Coiled-coil domain-containing protein 22 (CCDC22), Bos taurus

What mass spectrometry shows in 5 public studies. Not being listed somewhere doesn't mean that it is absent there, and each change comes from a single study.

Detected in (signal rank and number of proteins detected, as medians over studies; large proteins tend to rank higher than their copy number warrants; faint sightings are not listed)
• 8-12 cell embryo [rank 420 of 1600 (1 study)]
• kidney [rank 820 of 5200 (1 study)]
• 4-6 cell embryo [rank 520 of 1600 (1 study)]
• embryo [rank 780 of 1700 (1 study)]
• granulosa cells [rank 1900 of 4100 (1 study)]
• myoblasts [rank 3200 of 4800 (1 study)]